# SAUSA300_0679, Uncharacterized protein in Staphylococcus aureus

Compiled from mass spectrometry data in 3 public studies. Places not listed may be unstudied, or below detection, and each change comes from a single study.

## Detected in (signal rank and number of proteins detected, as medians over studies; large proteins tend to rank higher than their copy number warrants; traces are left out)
• cultured cells: rank 1300 of 1900 (2 studies)

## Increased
• cells of Staphylococcus aureus USA300 LAC grown in TSB; 16 h vs 3 h of growth: 1.8× (n=4)

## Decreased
• Staphylococcus aureus USA300 LAC wild-type cells grown in TSB; 500 µM 2,2-dipyridyl (6 h) vs untreated: 1.9× (n=3)